**Protein pal1 (pal1) in Schizosaccharomyces pombe**

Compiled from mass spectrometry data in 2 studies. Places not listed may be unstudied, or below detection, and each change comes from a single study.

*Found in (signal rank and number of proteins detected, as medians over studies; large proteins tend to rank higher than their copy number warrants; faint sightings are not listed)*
cultured cells | no. 910 of 3600 (1 study)

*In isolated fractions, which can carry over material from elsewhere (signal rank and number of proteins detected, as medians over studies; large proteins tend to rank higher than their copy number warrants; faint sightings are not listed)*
cultured cells, culture medium | no. 300 of 2800 (1 study)

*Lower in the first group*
phosphate starvation for 12 h vs phosphate-replete medium — culture medium of Schizosaccharomyces pombe cells grown in defined synthetic medium for 12 h — 2.1x (n=3)